TurboID-TIMP2 extracellular proximity labeling in human HS-5 bone marrow stromal cells

HS-5 is a human bone marrow stromal cell line. Here it secreted TIMP2 fused at its N-terminus to the biotin ligase TurboID, or TurboID alone. Extracellular proteins biotinylated by the ligase were captured with streptavidin and quantified with isobaric tandem mass tags. TIMP2 is an inhibitor of matrix metalloproteinases that also forms a complex with pro-MMP2.

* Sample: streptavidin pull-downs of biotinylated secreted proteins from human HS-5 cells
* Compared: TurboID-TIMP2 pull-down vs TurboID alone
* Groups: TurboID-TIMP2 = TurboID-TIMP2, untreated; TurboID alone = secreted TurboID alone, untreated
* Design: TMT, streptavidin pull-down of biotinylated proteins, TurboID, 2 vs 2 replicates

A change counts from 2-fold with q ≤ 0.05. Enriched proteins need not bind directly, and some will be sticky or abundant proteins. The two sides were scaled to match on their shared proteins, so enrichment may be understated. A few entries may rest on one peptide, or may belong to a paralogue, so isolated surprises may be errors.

Of 173 proteins tested, 2 were enriched.

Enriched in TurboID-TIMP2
gene name,accession,protein,fold,replicates agreeing
MMP2,P08253,72 kDa type IV collagenase,14×,2/2
TIMP2,P16035,Metalloproteinase inhibitor 2,7.9×,2/2

MMP2 is the standout neighbour of the bait, matching the well-established complex between TIMP2 and pro-MMP2.